**Macf1 – Microtubule-actin cross-linking factor 1, isoforms 1/2/3/4, Mus musculus (entries 1 to 250 of 500)**

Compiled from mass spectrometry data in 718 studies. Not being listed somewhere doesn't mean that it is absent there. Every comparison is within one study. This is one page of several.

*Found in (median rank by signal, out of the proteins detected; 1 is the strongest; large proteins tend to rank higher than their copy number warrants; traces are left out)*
cortical astrocytes	rank 5 of 6500 (1 study)
embryo head	rank 15 of 7400 (1 study)
alveolar type 2 cells	rank 13 of 3700 (1 study)
MH22a cells	rank 17 of 6300 (1 study)
spinal cord neural stem cells	rank 17 of 5400 (1 study)
N9 microglia	rank 19 of 6300 (1 study)
cortical neurons (Mus musculus with West Nile virus)	rank 34 of 4800 (1 study)
B16-F10 cells	rank 42 of 7400 (1 study)
liver sinusoidal endothelial cells	rank 49 of 6500 (1 study)
NSC-34 cells	rank 55 of 6300 (1 study)
activated CD4+ T cells	rank 60 of 4600 (2 studies, 55 to 66)
lymph node T cells	rank 86 of 7000 (1 study)
liver endothelial cells	rank 81 of 4100 (1 study)
lung tumor	rank 94 of 5000 (2 studies, 83 to 100)
lung fibroblasts	rank 120 of 7100 (1 study)
glomeruli	rank 140 of 9700 (1 study)
B16 cells	rank 110 of 5600 (1 study)
glomerular endothelial cells	rank 99 of 4000 (1 study)
diaphragm	rank 130 of 6100 (1 study)
colon epithelium (Mus musculus with Citrobacter rodentium)	rank 140 of 6300 (1 study)
spinal cord stem cell cultures	rank 130 of 4900 (1 study)
podocytes	rank 140 of 5500 (2 studies, 100 to 180)
cortical cultures	rank 150 of 4200 (1 study)
ML-1 cells	rank 210 of 7000 (1 study)
prefrontal cortex	rank 210 of 5600 (4 studies, 49 to 770)
Th2 cells	rank 240 of 7200 (2 studies, 120 to 360)
cortical neurons	rank 210 of 4900 (9 studies, middle half 150 to 910)
mixed forebrain culture	rank 180 of 3300 (1 study)
cortico-hippocampal neurons	rank 190 of 3800 (1 study)
cortical cultures (Mus musculus with Human alphaherpesvirus 1)	rank 200 of 4100 (1 study)
lung	rank 230 of 5400 (20 studies, middle half 110 to 490)
ventral tegmental area	rank 200 of 3200 (1 study)
E0771 cells	rank 270 of 6000 (1 study)
lens fiber cells	rank 200 of 2300 (1 study)
neocortex	rank 320 of 5100 (1 study)
muscle	rank 260 of 3500 (1 study)
aortic arch	rank 190 of 1700 (1 study)
calvarial osteoblasts	rank 330 of 4800 (1 study)
thalamus	rank 350 of 5200 (2 studies, 32 to 660)
peritoneal mast cells	rank 340 of 4700 (1 study)
forebrain	rank 340 of 4700 (2 studies, 19 to 670)
naive CD4+ T cells	rank 300 of 3500 (4 studies, 110 to 1500)
dorsal root ganglion	rank 460 of 7900 (3 studies, 220 to 1200)
cardiac endothelial cells	rank 240 of 2100 (1 study)
medial prefrontal cortex	rank 260 of 2400 (1 study)
mesangial cells	rank 320 of 3500 (1 study)
B cells	rank 430 of 6000 (3 studies, 14 to 440)
blood progenitor cells	rank 510 of 8300 (1 study)
J774A.1 cells (Mus musculus with Mycobacterium smegmatis)	rank 120 of 430 (1 study)
spleen B cells	rank 440 of 5900 (2 studies, 300 to 590)
colon epithelial cells	rank 440 of 5800 (4 studies, 53 to 2100)
lens	rank 330 of 3100 (2 studies, 230 to 430)
peritoneal exudate cells	rank 420 of 4700 (1 study)
middle cerebral artery	rank 200 of 1100 (1 study)
cultured hippocampal neurons	rank 410 of 4400 (1 study)
gastruloids	rank 480 of 5000 (1 study)
osteoclasts	rank 400 of 3400 (1 study)
hippocampal slice culture	rank 300 of 1800 (1 study)
astrocytes	rank 590 of 6800 (2 studies, 250 to 940)
cerebral cortex	rank 490 of 4500 (15 studies, middle half 210 to 850)
bEnd.3 cells	rank 540 of 5300 (2 studies, 94 to 990)
T cells	rank 580 of 6100 (3 studies, 420 to 1600)
KP-1 cells	rank 450 of 3600 (1 study)
gastric epithelial cells	rank 490 of 4400 (1 study)
RAW264.7 cells (Mus musculus with Streptococcus suis)	rank 400 of 2800 (1 study)
brain	rank 530 of 5000 (41 studies, middle half 96 to 840)
CGR8 cells	rank 590 of 6000 (1 study)
cortex	rank 490 of 4200 (3 studies, 78 to 3900)
activated splenocytes	rank 580 of 5000 (1 study)
preosteoclasts	rank 620 of 5600 (1 study)
AML cells	rank 630 of 5600 (1 study)
frontal cortex	rank 620 of 5400 (2 studies, 290 to 960)
activated B cells	rank 750 of 7800 (2 studies, 670 to 820)
natural killer cells	rank 580 of 4600 (1 study)
head	rank 650 of 5800 (1 study)
kidney glomerulus	rank 840 of 8800 (1 study)
submandibular gland	rank 560 of 3900 (1 study)
embryonic stem cells	rank 630 of 5000 (25 studies, middle half 370 to 1100)
small mesenteric artery	rank 310 of 1100 (1 study)
immortalized macrophages	rank 560 of 3400 (2 studies, 290 to 820)
Th17 cells	rank 650 of 4600 (2 studies, 30 to 1300)
posterior presomitic mesoderm	rank 820 of 7400 (1 study)
fibroblasts	rank 770 of 6400 (2 studies, 180 to 1300)
KPK cells	rank 580 of 3700 (1 study)
induced regulatory T cells	rank 590 of 3800 (1 study)
cytotoxic T cells	rank 800 of 6600 (5 studies, 460 to 940)
sublingual gland	rank 610 of 3900 (1 study)
MIN6 cells	rank 750 of 5600 (2 studies, 300 to 1200)
anterior presomitic mesoderm	rank 870 of 7500 (1 study)
NIH-3T3 cells	rank 710 of 4900 (7 studies, 230 to 1600)
primary neurons	rank 720 of 5000 (2 studies, 550 to 900)
somites	rank 900 of 7500 (1 study)
skin	rank 810 of 5400 (2 studies, 620 to 1000)
striatum	rank 800 of 5100 (9 studies, middle half 410 to 1000)
cortical thymic epithelial cells	rank 610 of 2900 (1 study)
efferent mesenteric lymph	rank 210 of 350 (1 study)
pericytes	rank 820 of 5000 (1 study)
pluripotent stem cells	rank 990 of 7000 (1 study)
bone marrow stromal cells	rank 340 of 800 (1 study)
midbrain	rank 850 of 5100 (1 study)
paw skin	rank 1000 of 6900 (2 studies, 780 to 1200)
neural retina	rank 950 of 6200 (2 studies, 270 to 1600)
testis	rank 900 of 5500 (8 studies, middle half 350 to 1900)
circle of Willis	rank 770 of 4000 (1 study)
cortical GFP-negative cells	rank 770 of 3900 (2 studies, 37 to 1500)
bone marrow-derived macrophages	rank 800 of 4300 (12 studies, middle half 340 to 1300)
γδT17 cells	rank 990 of 6100 (1 study)
spinal cord macrophages	rank 1200 of 8400 (1 study)
corpus callosum	rank 910 of 5100 (2 studies, 450 to 1400)
hippocampus	rank 830 of 4200 (40 studies, middle half 360 to 1400)
cancer-associated fibroblasts	rank 960 of 5500 (1 study)
cardiomyocytes	rank 550 of 1800 (3 studies, 240 to 1100)
embryonic cerebral cortex	rank 1000 of 6200 (2 studies, 910 to 1100)
primary myoblasts	rank 920 of 5000 (2 studies, 330 to 1500)
glomerulus	rank 850 of 4200 (5 studies, 210 to 2100)
heart infarct border zone	rank 700 of 2900 (1 study)
retina	rank 800 of 3800 (14 studies, middle half 500 to 1400)
intestinal crypts	rank 810 of 3800 (2 studies, 460 to 1200)
C2C12 myotubes	rank 810 of 3700 (4 studies, 230 to 1300)
MutuDC cells	rank 1100 of 6400 (1 study)
brain endothelial cells	rank 810 of 3700 (6 studies, 390 to 1500)
heart left ventricle	rank 870 of 4200 (3 studies, 160 to 1600)
blastocyst	rank 890 of 4300 (4 studies, 190 to 1900)
skin fibroblasts	rank 1000 of 5400 (1 study)
naive CD8+ T cells	rank 950 of 4700 (2 studies, 760 to 1100)
iKras PDAC cells	rank 990 of 5100 (1 study)
C2C12 cells	rank 1200 of 7200 (1 study)
neural progenitor cells	rank 960 of 4600 (2 studies, 620 to 1300)
hippocampal CA pyramidal cell layer	rank 860 of 3800 (1 study)
immortalized bone marrow-derived macrophages	rank 940 of 4400 (5 studies, 250 to 2500)
stomach	rank 1300 of 7700 (3 studies, 1100 to 1400)
nucleus accumbens	rank 630 of 1900 (3 studies, 610 to 1900)
spleen	rank 1200 of 6300 (12 studies, middle half 310 to 2000)
T-cell blasts	rank 960 of 4100 (1 study)
tail tendon	rank 730 of 2300 (1 study)
blood basophils	rank 920 of 3700 (1 study)
heart	rank 950 of 3900 (25 studies, middle half 350 to 1900)
spermatogonia	rank 1300 of 7300 (1 study)
monocytic MDSCs	rank 660 of 1900 (1 study)
pancreatic epithelial cells	rank 1200 of 5400 (1 study)
femur	rank 1200 of 6200 (1 study)
abscess interface (Mus musculus with Staphylococcus aureus)	rank 750 of 2200 (1 study)
macrophages	rank 1200 of 5500 (2 studies)
dorsal root ganglion macrophages	rank 690 of 1900 (1 study)
aorta	rank 1100 of 4600 (2 studies, 820 to 1400)
lung neutrophils	rank 1000 of 4000 (2 studies, 660 to 1400)
hepatoma cells	rank 1500 of 8600 (1 study)
RAW264.7 cells	rank 1200 of 4900 (5 studies, 340 to 1700)
caudate putamen	rank 640 of 1500 (1 study)
hippocampal neurons	rank 1500 of 7300 (2 studies, 740 to 2200)
visceral adipose tissue	rank 1400 of 6300 (2 studies, 1300 to 1400)
bone marrow monocytes	rank 1100 of 4100 (1 study)
cerebellum	rank 1200 of 4500 (10 studies, middle half 610 to 1400)
subcutaneous adipose tissue	rank 1400 of 6200 (2 studies, 1300 to 1500)
ventral mesencephalon	rank 680 of 1500 (1 study)
pancreatic islets	rank 1500 of 7200 (4 studies, 400 to 2000)
embryonic fibroblasts	rank 1300 of 5300 (24 studies, middle half 350 to 2100)
Purkinje cells	rank 910 of 2600 (1 study)
J774A.1 cells	rank 1000 of 3200 (2 studies, 190 to 1800)
CLU177 cells	rank 1100 of 4100 (1 study)
bone marrow-derived dendritic cells (Mus musculus with Murine coronavirus)	rank 900 of 2600 (1 study)
LM3 cells	rank 1400 of 5800 (1 study)
dentate gyrus granule cell layer	rank 1100 of 3700 (1 study)
Y1 cells	rank 1100 of 3400 (1 study)
pelvis	rank 1400 of 6100 (1 study)
full-grown oocytes	rank 1000 of 3200 (2 studies, 650 to 1400)
microglia	rank 1400 of 5600 (10 studies, middle half 1200 to 1800)
kidney	rank 1400 of 5800 (20 studies, middle half 560 to 1800)
medial forebrain bundle	rank 700 of 1500 (1 study)
neural stem cells	rank 1100 of 3600 (4 studies, 54 to 1800)
muscle stem cells	rank 1400 of 5900 (2 studies, 730 to 2100)
hypothalamus	rank 1300 of 5000 (8 studies, middle half 1100 to 1400)
forearm bone	rank 1500 of 6400 (1 study)
left ventricle	rank 1300 of 4800 (5 studies, 650 to 3000)
urine	rank 850 of 2000 (1 study)
BV-2 cells	rank 1500 of 6000 (5 studies, 390 to 3100)
CD8+ T cells	rank 1500 of 6600 (13 studies, middle half 480 to 2000)
embryo	rank 1400 of 5400 (2 studies, 760 to 2000)
thymus	rank 1700 of 7900 (2 studies, 1600 to 1900)
tendon	rank 1000 of 3000 (2 studies, 450 to 1700)
cerebral microvessels	rank 930 of 2300 (1 study)
superior mesenteric artery	rank 970 of 2400 (1 study)
mini-oocytes	rank 1500 of 6000 (1 study)
distal colon	rank 1500 of 6000 (1 study)
cardiac outflow tract	rank 1600 of 6200 (1 study)
inhibitory forebrain neurons	rank 1200 of 3800 (1 study)
ovary	rank 1600 of 6900 (2 studies, 680 to 2600)
tenocytes	rank 1600 of 6200 (1 study)
CD4+ T cells	rank 1600 of 6600 (8 studies, middle half 1200 to 2300)
proximal colon	rank 1600 of 5900 (1 study)
NCU10K cells	rank 1200 of 3600 (1 study)
oocytes	rank 910 of 2000 (7 studies, 430 to 1600)
Hoxb8 progenitor cells	rank 1400 of 4800 (1 study)
spermatocytes	rank 1700 of 7000 (1 study)
liver	rank 1500 of 5300 (65 studies, middle half 550 to 2200)
colon (Mus musculus with Citrobacter rodentium)	rank 1400 of 4700 (1 study)
bone marrow	rank 1400 of 4400 (4 studies, 1200 to 2500)
hepatocytes	rank 1800 of 7100 (2 studies, 370 to 3100)
LLC cells	rank 1500 of 5500 (1 study)
cornea	rank 710 of 1100 (1 study)
Hoxb8-FL cells	rank 1100 of 2600 (1 study)
mast cells	rank 1800 of 6600 (1 study)
1-cell embryo	rank 1100 of 2500 (1 study)
pulmonary artery smooth muscle cells	rank 1000 of 2200 (1 study)
intestine	rank 1900 of 7600 (3 studies, 1700 to 2700)
large intestine	rank 1900 of 7300 (1 study)
cortical projection neurons	rank 840 of 1400 (1 study)
jejunum	rank 2000 of 7600 (2 studies, 1100 to 2800)
kidney abscess (Mus musculus with Staphylococcus aureus)	rank 1000 of 2100 (1 study)
calvaria	rank 1500 of 4600 (1 study)
brown adipose tissue	rank 1600 of 4700 (8 studies, middle half 580 to 3000)
bone marrow inflammatory monocytes	rank 1900 of 6700 (1 study)
ileum	rank 1800 of 6100 (1 study)
cultured microglia	rank 2000 of 7000 (1 study)
dentate gyrus	rank 1500 of 3800 (2 studies)
skeletal muscle	rank 1500 of 3800 (8 studies, middle half 1300 to 1800)
blood myeloid cells	rank 1900 of 6000 (1 study)
thoracic aorta	rank 2100 of 7900 (1 study)
gonadal adipose tissue	rank 1900 of 6400 (1 study)
Hepa 1-6 cells	rank 2100 of 7800 (1 study)
nucleus pulposus	rank 1600 of 4300 (1 study)
adipose tissue	rank 2000 of 6500 (1 study)
pancreas	rank 2100 of 7000 (3 studies, 290 to 2100)
8-cell embryo	rank 1500 of 3900 (2 studies, 1200 to 1900)
Ba/F3 cells	rank 1800 of 5300 (2 studies, 1500 to 2100)
brainstem	rank 1400 of 3300 (1 study)
round spermatids	rank 2000 of 6100 (2 studies, 830 to 3100)
suprachiasmatic nucleus	rank 980 of 1500 (1 study)
spinal cord	rank 1500 of 3300 (5 studies, 340 to 1600)
neuroblastoma tumor	rank 2300 of 8200 (2 studies, 1700 to 2900)
sciatic nerve	rank 2200 of 7000 (3 studies, 1800 to 2300)
gonadal white adipocytes	rank 2300 of 7600 (1 study)
epididymal white adipose tissue	rank 1900 of 5500 (4 studies, 1200 to 3200)
IMG microglial cells	rank 2300 of 7700 (2 studies, 2200 to 2500)
granulosa cells	rank 1500 of 3200 (1 study)
bone marrow neutrophils	rank 1700 of 4100 (2 studies, 1300 to 2200)
MPC3 cells	rank 1400 of 2500 (1 study)
bone marrow-derived macrophages (Mus musculus with Mycobacterium avium)	rank 1300 of 2100 (1 study)
preMegE bone marrow progenitors	rank 1800 of 4200 (1 study)
MII oocytes	rank 2000 of 5200 (3 studies, 890 to 2200)
TtT/GF cells	rank 1200 of 2000 (1 study)
late 1-cell embryo	rank 2000 of 5200 (2 studies, 2000 to 2100)
Hoxb8-derived macrophages	rank 2000 of 5100 (2 studies, 1500 to 2500)
BMA3.1A7 cells	rank 2100 of 5500 (1 study)
muscle satellite cells	rank 1500 of 2700 (1 study)
lung adenocarcinoma cells	rank 2200 of 5500 (1 study)
bone marrow-derived dendritic cells	rank 1600 of 2900 (2 studies, 1100 to 2000)
kidney tubules	rank 2300 of 6100 (2 studies, 2100 to 2400)
late 2-cell embryo	rank 2100 of 5200 (2 studies, 2000 to 2200)
peritoneal macrophages	rank 2400 of 6800 (1 study)